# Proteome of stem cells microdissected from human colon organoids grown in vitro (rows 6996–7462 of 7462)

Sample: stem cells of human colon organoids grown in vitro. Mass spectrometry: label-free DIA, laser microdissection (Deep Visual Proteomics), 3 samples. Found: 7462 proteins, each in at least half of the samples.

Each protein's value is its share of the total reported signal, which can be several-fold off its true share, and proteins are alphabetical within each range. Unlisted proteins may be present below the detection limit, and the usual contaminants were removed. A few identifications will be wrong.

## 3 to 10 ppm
Gene	Protein id	Protein name
A1CF	Q9NQ94	APOBEC1 complementation factor
ABCA13	Q86UQ4	ATP-binding cassette sub-family A member 13
ABHD17C	Q6PCB6	Alpha/beta hydrolase domain-containing protein 17C
ABL2	P42684	Tyrosine-protein kinase ABL2
ADIPOR2	Q86V24	Adiponectin receptor protein 2
ADPRH	P54922	ADP-ribosylhydrolase ARH1
ADRA2A	P08913	Alpha-2A adrenergic receptor
AGGF1	Q8N302	Angiogenic factor with G patch and FHA domains 1
AGO3	Q9H9G7	Protein argonaute-3
ALDH1A2	O94788	Retinal dehydrogenase 2
ALG3	Q92685	Dol-P-Man:Man(5)GlcNAc(2)-PP-Dol alpha-1,3-mannosyltransferase
ALKBH1	Q13686	Nucleic acid dioxygenase ALKBH1
ALKBH3	Q96Q83	Alpha-ketoglutarate-dependent dioxygenase alkB homolog 3
ALMS1	Q8TCU4	Centrosome-associated protein ALMS1
ALOX5AP	P20292	Arachidonate 5-lipoxygenase-activating protein
AMD1	P17707	S-adenosylmethionine decarboxylase proenzyme
AMPD3	Q01432	AMP deaminase 3
ANKRD13A	Q8IZ07	Ankyrin repeat domain-containing protein 13A
AP5B1	Q2VPB7	AP-5 complex subunit beta-1
AP5Z1	O43299	AP-5 complex subunit zeta-1
ARHGAP42	A6NI28	Rho GTPase-activating protein 42
ARHGAP45	Q92619	Rho GTPase-activating protein 45
ARHGEF10	O15013	Rho guanine nucleotide exchange factor 10
ARHGEF17	Q96PE2	Rho guanine nucleotide exchange factor 17
ARNT	P27540	Aryl hydrocarbon receptor nuclear translocator
ARRB2	P32121	Beta-arrestin-2
ATAT1	Q5SQI0	Alpha-tubulin N-acetyltransferase 1
ATG13	O75143	Autophagy-related protein 13
ATG2A	Q2TAZ0	Autophagy-related protein 2 homolog A
ATG4C	Q96DT6	Cysteine protease ATG4C
ATP7A	Q04656	Copper-transporting ATPase 1
AVIL	O75366	Advillin
B4GALT7	Q9UBV7	Beta-1,4-galactosyltransferase 7
BAHCC1	Q9P281	BAH and coiled-coil domain-containing protein 1
BCAR3	O75815	Breast cancer anti-estrogen resistance protein 3
BCL9	O00512	B-cell CLL/lymphoma 9 protein
BCLAF3	A2AJT9	BCLAF1 and THRAP3 family member 3
BCO1	Q9HAY6	Beta,beta-carotene 15,15'-dioxygenase
BHMT	Q93088	Betaine--homocysteine S-methyltransferase 1
BICRA	Q9NZM4	BRD4-interacting chromatin-remodeling complex-associated protein
BLTP1	Q2LD37	Bridge-like lipid transfer protein family member 1
BMP7	P18075	Bone morphogenetic protein 7
BPGM	P07738	Bisphosphoglycerate mutase
BPIFA1	Q9NP55	BPI fold-containing family A member 1
BRAF	P15056	Serine/threonine-protein kinase B-raf
BTN2A1	Q7KYR7	Butyrophilin subfamily 2 member A1
BTNL8	Q6UX41	Butyrophilin-like protein 8
BUB1B	O60566	Mitotic checkpoint serine/threonine-protein kinase BUB1 beta
C11orf52	Q96A22	Uncharacterized protein C11orf52
C1GALT1C1	Q96EU7	C1GALT1-specific chaperone 1
C1orf174	Q8IYL3	UPF0688 protein C1orf174
C1orf43	Q9BWL3	Protein C1orf43
C2CD2L	O14523	Phospholipid transfer protein C2CD2L
C3orf38	Q5JPI3	Uncharacterized protein C3orf38
C5orf24	Q7Z6I8	UPF0461 protein C5orf24
C6orf136	Q5SQH8	Uncharacterized protein C6orf136
CACTIN	Q8WUQ7	Splicing factor Cactin
CARD11	Q9BXL7	Caspase recruitment domain-containing protein 11
CASP4	P49662	Caspase-4
CCDC126	Q96EE4	Coiled-coil domain-containing protein 126
CCDC32	Q9BV29	Coiled-coil domain-containing protein 32
CCDC61	Q9Y6R9	Centrosomal protein CCDC61
CCDC71L	Q8N9Z2	Coiled-coil domain-containing protein 71L
CCM2	Q9BSQ5	Cerebral cavernous malformations 2 protein
CCSER2	Q9H7U1	Serine-rich coiled-coil domain-containing protein 2
CD320	Q9NPF0	CD320 antigen
CD74	P04233	HLA class II histocompatibility antigen gamma chain
CD99L2	Q8TCZ2	CD99 antigen-like protein 2
CDAN1	Q8IWY9	Codanin-1
CEACAM1	P13688	Cell adhesion molecule CEACAM1
CEACAM6	P40199	Cell adhesion molecule CEACAM6
CEP120	Q8N960	Centrosomal protein of 120 kDa
CEP250	Q9BV73	Centrosome-associated protein CEP250
CEP41	Q9BYV8	Centrosomal protein of 41 kDa
CEP57	Q86XR8	Centrosomal protein of 57 kDa
CFAP410	O43822	Cilia- and flagella-associated protein 410
CFAP54	Q96N23	Cilia- and flagella-associated protein 54
CHFR	Q96EP1	E3 ubiquitin-protein ligase CHFR
CHI3L1	P36222	Chitinase-3-like protein 1
CHM	P24386	Rab proteins geranylgeranyltransferase component A 1
CHP2	O43745	Calcineurin B homologous protein 2
CHPF2	Q9P2E5	Chondroitin sulfate glucuronyltransferase
CHST14	Q8NCH0	Carbohydrate sulfotransferase 14
CNKSR1	Q969H4	Connector enhancer of kinase suppressor of ras 1
COMP	P49747	Cartilage oligomeric matrix protein
COPRS	Q9NQ92	Coordinator of PRMT5 and differentiation stimulator
COX17	Q14061	Cytochrome c oxidase copper chaperone
CRIP2	P52943	Cysteine-rich protein 2
CROT	Q9UKG9	Peroxisomal carnitine O-octanoyltransferase
CRTC3	Q6UUV7	CREB-regulated transcription coactivator 3
CSMD1	Q96PZ7	CUB and sushi domain-containing protein 1
CSNK1G1	Q9HCP0	Casein kinase I isoform gamma-1
CUL9	Q8IWT3	Cullin-9
CYBRD1	Q53TN4	Plasma membrane ascorbate-dependent reductase CYBRD1
CYP3A5	P20815	Cytochrome P450 3A5
DAPK1	P53355	Death-associated protein kinase 1
DAPP1	Q9UN19	Dual adapter for phosphotyrosine and 3-phosphotyrosine and 3-phosphoinositide
DCUN1D3	Q8IWE4	DCN1-like protein 3
DERL3	Q96Q80	Derlin-3
DGKQ	P52824	Diacylglycerol kinase theta
DHRS9	Q9BPW9	Dehydrogenase/reductase SDR family member 9
DIS3L	Q8TF46	DIS3-like exonuclease 1
DNAH10	Q8IVF4	Dynein axonemal heavy chain 10
DNAJB4	Q9UDY4	DnaJ homolog subfamily B member 4
DNM1	Q05193	Dynamin-1
DOCK2	Q92608	Dedicator of cytokinesis protein 2
DOK1	Q99704	Docking protein 1
DPY19L3	Q6ZPD9	Protein C-mannosyl-transferase DPY19L3
DPYS	Q14117	Dihydropyrimidinase
DUSP14	O95147	Dual specificity protein phosphatase 14
EDEM1	Q92611	ER degradation-enhancing alpha-mannosidase-like protein 1
EEF1A2	Q05639	Elongation factor 1-alpha 2
EEIG2	Q5T8I3	EEIG family member 2
EIF2AK3	Q9NZJ5	Eukaryotic translation initiation factor 2-alpha kinase 3
EIF4EBP2	Q13542	Eukaryotic translation initiation factor 4E-binding protein 2
ELF2	Q15723	ETS-related transcription factor Elf-2
ELP6	Q0PNE2	Elongator complex protein 6
EPN3	Q9H201	Epsin-3
ESRRA	P11474	Steroid hormone receptor ERR1
FAM193A	P78312	Protein FAM193A
FAM3A	P98173	Protein FAM3A
FAM76B	Q5HYJ3	Protein FAM76B
FAM89B	Q8N5H3	Leucine repeat adapter protein 25
FBXO9	Q9UK97	F-box only protein 9
FEM1B	Q9UK73	Protein fem-1 homolog B
FKBP10	Q96AY3	Peptidyl-prolyl cis-trans isomerase FKBP10
FLCN	Q8NFG4	Folliculin
FMNL3	Q8IVF7	Formin-like protein 3
FNDC3B	Q53EP0	Fibronectin type III domain-containing protein 3B
FOS	P01100	Protein c-Fos
FOXO3	O43524	Forkhead box protein O3
FSD1L	Q9BXM9	FSD1-like protein
FUT4	P22083	Alpha-(1,3)-fucosyltransferase 4
FZD5	Q13467	Frizzled-5
GAL	P22466	Galanin peptides
GAREM1	Q9H706	GRB2-associated and regulator of MAPK protein 1
GCNT1	Q02742	Beta-1,3-galactosyl-O-glycosyl-glycoprotein beta-1,6-N-acetylglucosaminyltransferase
GDPGP1	Q6ZNW5	GDP-D-glucose phosphorylase 1
GLIPR2	Q9H4G4	Golgi-associated plant pathogenesis-related protein 1
GNG2	P59768	Guanine nucleotide-binding protein G(I)/G(S)/G(O) subunit gamma-2
GPRIN3	Q6ZVF9	G protein-regulated inducer of neurite outgrowth 3
GPS2	Q13227	G protein pathway suppressor 2
GPX7	Q96SL4	Glutathione peroxidase 7
GRK6	P43250	G protein-coupled receptor kinase 6
GTF2H4	Q92759	General transcription factor IIH subunit 4
GTF3C6	Q969F1	General transcription factor 3C polypeptide 6
GXYLT1	Q4G148	Glucoside xylosyltransferase 1
HAUS7	Q99871	HAUS augmin-like complex subunit 7
HDAC7	Q8WUI4	Histone deacetylase 7
HHLA2	Q9UM44	HERV-H LTR-associating protein 2
HMGN3	Q15651	High mobility group nucleosome-binding domain-containing protein 3
HOXB8	P17481	Homeobox protein Hox-B8
HYCC2	Q8IXS8	Hyccin 2
HYI	Q5T013	Putative hydroxypyruvate isomerase
IFI30	P13284	Gamma-interferon-inducible lysosomal thiol reductase
IFIT5	Q13325	Interferon-induced protein with tetratricopeptide repeats 5
IFRD1	O00458	Interferon-related developmental regulator 1
IKBKE	Q14164	Inhibitor of nuclear factor kappa-B kinase subunit epsilon
IL36G	Q9NZH8	Interleukin-36 gamma
IL37	Q9NZH6	Interleukin-37
ING5	Q8WYH8	Inhibitor of growth protein 5
IP6K1	Q92551	Inositol hexakisphosphate kinase 1
IPMK	Q8NFU5	Inositol polyphosphate multikinase
IRF8	Q02556	Interferon regulatory factor 8
ITPKC	Q96DU7	Inositol-trisphosphate 3-kinase C
IVL	P07476	Involucrin
KANSL1	Q7Z3B3	KAT8 regulatory NSL complex subunit 1
KAT2A	Q92830	Histone acetyltransferase KAT2A
KDELR3	O43731	ER lumen protein-retaining receptor 3
KHDC4	Q7Z7F0	KH homology domain-containing protein 4
KLF13	Q9Y2Y9	Krueppel-like factor 13
KLF4	O43474	Krueppel-like factor 4
KMT2B	Q9UMN6	Histone-lysine N-methyltransferase 2B
L1RE1	Q9UN81	LINE-1 retrotransposable element ORF1 protein
LARP1B	Q659C4	La-related protein 1B
LDLRAP1	Q5SW96	Low density lipoprotein receptor adapter protein 1
LIAS	O43766	Lipoyl synthase, mitochondrial
LIN9	Q5TKA1	Protein lin-9 homolog
LOXL4	Q96JB6	Lysyl oxidase homolog 4
LZTR1	Q8N653	Leucine-zipper-like transcriptional regulator 1
MAN2B2	Q9Y2E5	Epididymis-specific alpha-mannosidase
MANBAL	Q9NQG1	Protein MANBAL
MANEA	Q5SRI9	Glycoprotein endo-alpha-1,2-mannosidase
MAP3K11	Q16584	Mitogen-activated protein kinase kinase kinase 11
MAP3K2	Q9Y2U5	Mitogen-activated protein kinase kinase kinase 2
MAP3K6	O95382	Mitogen-activated protein kinase kinase kinase 6
MAU2	Q9Y6X3	MAU2 chromatid cohesion factor homolog
MBIP	Q9NS73	MAP3K12-binding inhibitory protein 1
MBOAT2	Q6ZWT7	Membrane-bound glycerophospholipid O-acyltransferase 2
MCL1	Q07820	Induced myeloid leukemia cell differentiation protein Mcl-1
MCTP2	Q6DN12	Multiple C2 and transmembrane domain-containing protein 2
MGAT4A	Q9UM21	Alpha-1,3-mannosyl-glycoprotein 4-beta-N-acetylglucosaminyltransferase A
MID1IP1	Q9NPA3	Mid1-interacting protein 1
MITD1	Q8WV92	MIT domain-containing protein 1
MLX	Q9UH92	Max-like protein X
MOB3C	Q70IA8	MOB kinase activator 3C
MOCS1	Q9NZB8	Molybdenum cofactor biosynthesis protein 1
MOGAT2	Q3SYC2	2-acylglycerol O-acyltransferase 2
MON1A	Q86VX9	Vacuolar fusion protein MON1 homolog A
MPLKIP	Q8TAP9	M-phase-specific PLK1-interacting protein
MRNIP	Q6NTE8	MRN complex-interacting protein
MRTFA	Q969V6	Myocardin-related transcription factor A
MSL2	Q9HCI7	E3 ubiquitin-protein ligase MSL2
MXRA7	P84157	Matrix-remodeling-associated protein 7
MYH16	Q9H6N6	Putative uncharacterized protein MYH16
MYO10	Q9HD67	Unconventional myosin-X
MYO1G	B0I1T2	Unconventional myosin-Ig
MYO5A	Q9Y4I1	Unconventional myosin-Va
MYZAP	P0CAP1	Myocardial zonula adherens protein
NAGPA	Q9UK23	N-acetylglucosamine-1-phosphodiester alpha-N-acetylglucosaminidase
NBR1	Q14596	Next to BRCA1 gene 1 protein
NCF2	P19878	Neutrophil cytosol factor 2
NCOA4	Q13772	Nuclear receptor coactivator 4
NDUFAF6	Q330K2	NADH dehydrogenase (ubiquinone) complex I, assembly factor 6
NFYA	P23511	Nuclear transcription factor Y subunit alpha
NHLRC3	Q5JS37	NHL repeat-containing protein 3
NOPCHAP1	Q8N5I9	NOP protein chaperone 1
NOS2	P35228	Nitric oxide synthase, inducible
NR3C2	P08235	Mineralocorticoid receptor
NSD1	Q96L73	Histone-lysine N-methyltransferase, H3 lysine-36 specific
NUDT14	O95848	Uridine diphosphate glucose pyrophosphatase NUDT14
NYNRIN	Q9P2P1	Protein NYNRIN
ODF2	Q5BJF6	Outer dense fiber protein 2
OFD1	O75665	Centriole and centriolar satellite protein OFD1
OTUD5	Q96G74	OTU domain-containing protein 5
P3H3	Q8IVL6	Prolyl 3-hydroxylase 3
PABIR1	Q96E09	PPP2R1A-PPP2R2A-interacting phosphatase regulator 1
PADI1	Q9ULC6	Protein-arginine deiminase type-1
PAK6	Q9NQU5	Serine/threonine-protein kinase PAK 6
PALS2	Q9NZW5	Protein PALS2
PANK1	Q8TE04	Pantothenate kinase 1
PANK2	Q9BZ23	Pantothenate kinase 2, mitochondrial
PAQR8	Q8TEZ7	Membrane progestin receptor beta
PARD3B	Q8TEW8	Partitioning defective 3 homolog B
PBX1	P40424	Pre-B-cell leukemia transcription factor 1
PCSK1	P29120	Neuroendocrine convertase 1
PDCD2	Q16342	Programmed cell death protein 2
PDE4D	Q08499	3',5'-cyclic-AMP phosphodiesterase 4D
PDE8A	O60658	High affinity cAMP-specific and IBMX-insensitive 3',5'-cyclic phosphodiesterase 8A
PEG10	Q86TG7	Retrotransposon-derived protein PEG10
PEX7	O00628	Peroxisomal targeting signal 2 receptor
PGS1	Q32NB8	CDP-diacylglycerol--glycerol-3-phosphate 3-phosphatidyltransferase, mitochondrial
PHETA2	Q6ICB4	Sesquipedalian-2
PIAS1	O75925	E3 SUMO-protein ligase PIAS1
PIK3CA	P42336	Phosphatidylinositol 4,5-bisphosphate 3-kinase catalytic subunit alpha isoform
PITX2	Q99697	Pituitary homeobox 2
PKIB	Q9C010	cAMP-dependent protein kinase inhibitor beta
PLA2G3	Q9NZ20	Group 3 secretory phospholipase A2
PLA2G4D	Q86XP0	Cytosolic phospholipase A2 delta
PLCE1	Q9P212	1-phosphatidylinositol 4,5-bisphosphate phosphodiesterase epsilon-1
PLCL2	Q9UPR0	Inactive phospholipase C-like protein 2
PLEKHH3	Q7Z736	Pleckstrin homology domain-containing family H member 3
PLEKHM1	Q9Y4G2	Pleckstrin homology domain-containing family M member 1
PLEKHO2	Q8TD55	Pleckstrin homology domain-containing family O member 2
PLIN4	Q96Q06	Perilipin-4
PLPP3	O14495	Phospholipid phosphatase 3
PODXL	O00592	Podocalyxin
POLE	Q07864	DNA polymerase epsilon catalytic subunit A
POLR3H	Q9Y535	DNA-directed RNA polymerase III subunit RPC8
PPTC7	Q8NI37	Protein phosphatase PTC7 homolog
PRB1	P04280	Basic salivary proline-rich protein 1
PRB2	P02812	Basic salivary proline-rich protein 2
PREX1	Q8TCU6	Phosphatidylinositol 3,4,5-trisphosphate-dependent Rac exchanger 1 protein
PRKAR1B	P31321	cAMP-dependent protein kinase type I-beta regulatory subunit
PRKCZ	Q05513	Protein kinase C zeta type
PRNP	P04156	Major prion protein
PRTN3	P24158	Myeloblastin
PSD4	Q8NDX1	PH and SEC7 domain-containing protein 4
PTP4A1	Q93096	Protein tyrosine phosphatase type IVA 1
PTPN18	Q99952	Tyrosine-protein phosphatase non-receptor type 18
PTPRS	Q13332	Receptor-type tyrosine-protein phosphatase S
PUS3	Q9BZE2	tRNA pseudouridine(38/39) synthase
PWWP2A	Q96N64	PWWP domain-containing protein 2A
QSER1	Q2KHR3	Glutamine and serine-rich protein 1
RAB11FIP5	Q9BXF6	Rab11 family-interacting protein 5
RAB17	Q9H0T7	Ras-related protein Rab-17
RAB28	P51157	Ras-related protein Rab-28
RAB3A	P20336	Ras-related protein Rab-3A
RAD17	O75943	Cell cycle checkpoint protein RAD17
RAD9A	Q99638	Cell cycle checkpoint control protein RAD9A
RAF1	P04049	RAF proto-oncogene serine/threonine-protein kinase
RAPGEF1	Q13905	Rap guanine nucleotide exchange factor 1
RAPGEF2	Q9Y4G8	Rap guanine nucleotide exchange factor 2
RASA3	Q14644	Ras GTPase-activating protein 3
RASAL2	Q9UJF2	Ras GTPase-activating protein nGAP
RASEF	Q8IZ41	Ras and EF-hand domain-containing protein
RBBP8	Q99708	DNA endonuclease RBBP8
RBL2	Q08999	Retinoblastoma-like protein 2
RBM38	Q9H0Z9	RNA-binding protein 38
RBSN	Q9H1K0	Rabenosyn-5
REP15	Q6BDI9	Rab15 effector protein
RFXAP	O00287	Regulatory factor X-associated protein
RGS14	O43566	Regulator of G-protein signaling 14
RGS3	P49796	Regulator of G-protein signaling 3
RNASE4	P34096	Ribonuclease 4
RNASE7	Q9H1E1	Ribonuclease 7
RNASEL	Q05823	2-5A-dependent ribonuclease
RNF10	Q8N5U6	E3 ubiquitin-protein ligase RNF10
RNF11	Q9Y3C5	RING finger protein 11
RNF13	O43567	E3 ubiquitin-protein ligase RNF13
RNF168	Q8IYW5	E3 ubiquitin-protein ligase RNF168
RPAP2	Q8IXW5	Putative RNA polymerase II subunit B1 CTD phosphatase RPAP2
RPS6KB2	Q9UBS0	Ribosomal protein S6 kinase beta-2
RTL8C	A6ZKI3	Retrotransposon Gag-like protein 8C
RUFY3	Q7L099	Protein RUFY3
SAMD12	Q8N8I0	Sterile alpha motif domain-containing protein 12
SASH1	O94885	SAM and SH3 domain-containing protein 1
SCAPER	Q9BY12	S phase cyclin A-associated protein in the endoplasmic reticulum
SCGB1D2	O95969	Secretoglobin family 1D member 2
SDCCAG8	Q86SQ7	Serologically defined colon cancer antigen 8
SEC14L1	Q92503	SEC14-like protein 1
SERPINB7	O75635	Serpin B7
SEZ6L2	Q6UXD5	Seizure 6-like protein 2
SH3RF1	Q7Z6J0	E3 ubiquitin-protein ligase SH3RF1
SHROOM1	Q2M3G4	Protein Shroom1
SI	P14410	Sucrase-isomaltase, intestinal
SIDT2	Q8NBJ9	SID1 transmembrane family member 2
SKA1	Q96BD8	SKA complex subunit 1
SKI	P12755	Ski oncogene
SLC12A6	Q9UHW9	Solute carrier family 12 member 6
SLC12A8	A0AV02	Solute carrier family 12 member 8
SLC15A4	Q8N697	Solute carrier family 15 member 4
SLC25A35	Q3KQZ1	Solute carrier family 25 member 35
SLC26A2	P50443	Sulfate transporter
SLC29A2	Q14542	Equilibrative nucleoside transporter 2
SLC35A1	P78382	CMP-sialic acid transporter
SLC35A3	Q9Y2D2	UDP-N-acetylglucosamine transporter
SLC41A3	Q96GZ6	Solute carrier family 41 member 3
SLC4A2	P04920	Anion exchange protein 2
SLC5A1	P13866	Sodium/glucose cotransporter 1
SLC5A6	Q9Y289	Sodium-dependent multivitamin transporter
SLC7A6OS	Q96CW6	Probable RNA polymerase II nuclear localization protein SLC7A6OS
SLCO2B1	O94956	Solute carrier organic anion transporter family member 2B1
SMCR8	Q8TEV9	Guanine nucleotide exchange protein SMCR8
SMIM12	Q96EX1	Small integral membrane protein 12
SMPD3	Q9NY59	Sphingomyelin phosphodiesterase 3
SNTA1	Q13424	Alpha-1-syntrophin
SNX11	Q9Y5W9	Sorting nexin-11
SOAT1	P35610	Sterol O-acyltransferase 1
SOWAHD	A6NJG2	Ankyrin repeat domain-containing protein SOWAHD
SOX13	Q9UN79	Transcription factor SOX-13
SPAG5	Q96R06	Sperm-associated antigen 5
SPC25	Q9HBM1	Kinetochore protein Spc25
STARD13	Q9Y3M8	StAR-related lipid transfer protein 13
STARD5	Q9NSY2	StAR-related lipid transfer protein 5
STAT5A	P42229	Signal transducer and activator of transcription 5A
STC2	O76061	Stanniocalcin-2
STK17B	O94768	Serine/threonine-protein kinase 17B
STXBP4	Q6ZWJ1	Syntaxin-binding protein 4
SVIP	Q8NHG7	Small VCP/p97-interacting protein
SYNE3	Q6ZMZ3	Nesprin-3
SYT7	O43581	Synaptotagmin-7
TAB3	Q8N5C8	TGF-beta-activated kinase 1 and MAP3K7-binding protein 3
TAF1	P21675	Transcription initiation factor TFIID subunit 1
TAF3	Q5VWG9	Transcription initiation factor TFIID subunit 3
TAF5L	O75529	TAF5-like RNA polymerase II p300/CBP-associated factor-associated factor 65 kDa subunit 5L
TASOR2	Q5VWN6	Protein TASOR 2
TASP1	Q9H6P5	Threonine aspartase 1
TCEA3	O75764	Transcription elongation factor A protein 3
TCEAL3	Q969E4	Transcription elongation factor A protein-like 3
TCP11L1	Q9NUJ3	T-complex protein 11-like protein 1
TDRKH	Q9Y2W6	Tudor and KH domain-containing protein
TEF	Q10587	Thyrotroph embryonic factor
TEFM	Q96QE5	Transcription elongation factor, mitochondrial
TFAP4	Q01664	Transcription factor AP-4
TFCP2L1	Q9NZI6	Transcription factor CP2-like protein 1
TFPT	P0C1Z6	TCF3 fusion partner
TIPIN	Q9BVW5	TIMELESS-interacting protein
TMEM120A	Q9BXJ8	Transmembrane protein 120A
TMEM161A	Q9NX61	Transmembrane protein 161A
TMEM184A	Q6ZMB5	Transmembrane protein 184A
TMEM186	Q96B77	Transmembrane protein 186
TMEM92	Q6UXU6	Transmembrane protein 92
TMEM94	Q12767	Transmembrane protein 94
TMOD1	P28289	Tropomodulin-1
TMPPE	Q6ZT21	Transmembrane protein with metallophosphoesterase domain
TNFRSF1B	P20333	Tumor necrosis factor receptor superfamily member 1B
TNRC6A	Q8NDV7	Trinucleotide repeat-containing gene 6A protein
TNS2	Q63HR2	Tensin-2
TOPBP1	Q92547	DNA topoisomerase 2-binding protein 1
TRAF3	Q13114	TNF receptor-associated factor 3
TRAF7	Q6Q0C0	E3 ubiquitin-protein ligase TRAF7
TRMT61B	Q9BVS5	tRNA (adenine(58)-N(1))-methyltransferase, mitochondrial
TSC1	Q92574	Hamartin
TTC12	Q9H892	Tetratricopeptide repeat protein 12
TTC22	Q5TAA0	Tetratricopeptide repeat protein 22
TTC33	Q6PID6	Tetratricopeptide repeat protein 33
TTK	P33981	Dual specificity protein kinase TTK
TXNDC15	Q96J42	Thioredoxin domain-containing protein 15
TYRO3	Q06418	Tyrosine-protein kinase receptor TYRO3
UBE2L6	O14933	Ubiquitin/ISG15-conjugating enzyme E2 L6
UBE3B	Q7Z3V4	Ubiquitin-protein ligase E3B
UMAD1	C9J7I0	UBAP1-MVB12-associated (UMA)-domain containing protein 1
UPP1	Q16831	Uridine phosphorylase 1
USP33	Q8TEY7	Ubiquitin carboxyl-terminal hydrolase 33
USP53	Q70EK8	Ubiquitin carboxyl-terminal hydrolase 53
VAV1	P15498	Proto-oncogene vav
VCAN	P13611	Versican core protein
VDR	P11473	Vitamin D3 receptor
VEZT	Q9HBM0	Vezatin
VPS13D	Q5THJ4	Intermembrane lipid transfer protein VPS13D
VPS54	Q9P1Q0	Vacuolar protein sorting-associated protein 54
WDR73	Q6P4I2	Integrator complex assembly factor WDR73
WDSUB1	Q8N9V3	WD repeat, SAM and U-box domain-containing protein 1
WNK4	Q96J92	Serine/threonine-protein kinase WNK4
WWTR1	Q9GZV5	WW domain-containing transcription regulator protein 1
YPEL5	P62699	Protein yippee-like 5
ZBTB11	O95625	Zinc finger and BTB domain-containing protein 11
ZBTB14	O43829	Zinc finger and BTB domain-containing protein 14
ZC3H12A	Q5D1E8	Endoribonuclease ZC3H12A
ZCRB1	Q8TBF4	Zinc finger CCHC-type and RNA-binding motif-containing protein 1
ZHX3	Q9H4I2	Zinc fingers and homeoboxes protein 3
ZNF330	Q9Y3S2	Zinc finger protein 330
ZNF451	Q9Y4E5	E3 SUMO-protein ligase ZNF451
ZNFX1	Q9P2E3	NFX1-type zinc finger-containing protein 1
ZSWIM8	A7E2V4	Zinc finger SWIM domain-containing protein 8
ZYG11B	Q9C0D3	Protein zyg-11 homolog B

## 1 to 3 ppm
Gene name	Accession	Protein
ABCA2	Q9BZC7	ATP-binding cassette sub-family A member 2
ADCK5	Q3MIX3	Uncharacterized aarF domain-containing protein kinase 5
ATF1	P18846	Cyclic AMP-dependent transcription factor ATF-1
BOD1	Q96IK1	Biorientation of chromosomes in cell division protein 1
C19orf47	Q8N9M1	Uncharacterized protein C19orf47
C9orf72	Q96LT7	Guanine nucleotide exchange factor C9orf72
CCDC149	Q6ZUS6	Coiled-coil domain-containing protein 149
CCDC88A	Q3V6T2	Girdin
CCDC92	Q53HC0	Coiled-coil domain-containing protein 92
CTSL	P07711	Procathepsin L
CWH43	Q9H720	PGAP2-interacting protein
CYLD	Q9NQC7	Ubiquitin carboxyl-terminal hydrolase CYLD
DAPK2	Q9UIK4	Death-associated protein kinase 2
DOCK4	Q8N1I0	Dedicator of cytokinesis protein 4
ENTPD2	Q9Y5L3	Ectonucleoside triphosphate diphosphohydrolase 2
ERVK3-1	B3KNS4	Isoform of B3KNS4, Endogenous retrovirus group K3 member 1
FAM110C	Q1W6H9	Protein FAM110C
FAM111A	Q96PZ2	Serine protease FAM111A
GPRIN2	O60269	G protein-regulated inducer of neurite outgrowth 2
GRAMD2B	Q96HH9	GRAM domain-containing protein 2B
IFI16	Q16666	Gamma-interferon-inducible protein 16
IFI27L2	Q9H2X8	Interferon alpha-inducible protein 27-like protein 2
IFT46	Q9NQC8	Intraflagellar transport protein 46 homolog
KIAA0232	Q92628	Uncharacterized protein KIAA0232
KLHL18	O94889	Kelch-like protein 18
LRRC19	Q9H756	Leucine-rich repeat-containing protein 19
MAP2	P11137	Microtubule-associated protein 2
NACA4P	Q9BZK3	Putative nascent polypeptide-associated complex subunit alpha-like protein
NOTCH3	Q9UM47	Neurogenic locus notch homolog protein 3
PASK	Q96RG2	PAS domain-containing serine/threonine-protein kinase
PKMYT1	Q99640	Membrane-associated tyrosine- and threonine-specific cdc2-inhibitory kinase
POLL	Q9UGP5	DNA polymerase lambda
PRKG1	Q13976	cGMP-dependent protein kinase 1
R3HDM1	Q15032	R3H domain-containing protein 1
RELB	Q01201	Transcription factor RelB
RGPD5	Q99666	RANBP2-like and GRIP domain-containing protein 5/6
SECISBP2	Q96T21	Selenocysteine insertion sequence-binding protein 2
SEMA3F	Q13275	Semaphorin-3F
SIPA1L2	Q9P2F8	Signal-induced proliferation-associated 1-like protein 2
STIM2	Q9P246	Stromal interaction molecule 2
SYN2	Q92777	Synapsin-2
TCEAL1	Q15170	Transcription elongation factor A protein-like 1
TEDC1	Q86SX3	Tubulin epsilon and delta complex protein 1
TNFRSF21	O75509	Tumor necrosis factor receptor superfamily member 21
TXNDC11	Q6PKC3	Thioredoxin domain-containing protein 11
UBE2J2	Q8N2K1	Ubiquitin-conjugating enzyme E2 J2
USP32	Q8NFA0	Ubiquitin carboxyl-terminal hydrolase 32
WDR62	O43379	WD repeat-containing protein 62
ZFYVE27	Q5T4F4	Protrudin
ZNF646	O15015	Zinc finger protein 646